Argininosuccinate synthase (ARG1), Candida albicans

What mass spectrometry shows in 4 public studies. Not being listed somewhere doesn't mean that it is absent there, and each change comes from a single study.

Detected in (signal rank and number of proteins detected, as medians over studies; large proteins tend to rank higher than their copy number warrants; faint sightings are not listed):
• bone marrow-derived macrophages (Mus musculus with Candida albicans) — #2400 of 9300 (1 study)
• cultured cells — #2000 of 3600 (3 studies, 320 to 2100)

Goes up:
• Candida albicans SC5314 cells | Lee medium vs YNB minimal medium | 2.2-fold (n=4)
• Candida albicans cells | 15 min copper stress vs before copper, wild type | 1.6-fold (n=3)
• Candida albicans cells | 60 min copper stress vs before copper, wild type | 1.6-fold (n=2)